**LOC107911225 Aspartic proteinase nepenthesin-1, Gossypium hirsutum**

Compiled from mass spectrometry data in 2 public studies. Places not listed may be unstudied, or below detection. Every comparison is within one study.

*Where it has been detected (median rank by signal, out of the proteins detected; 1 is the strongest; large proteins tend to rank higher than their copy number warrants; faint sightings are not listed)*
- mature pollen | #300 of 4400 (1 study)
- pollen, binucleate microspore stage | #500 of 4500 (1 study)
- pollen | #360 of 810 (1 study)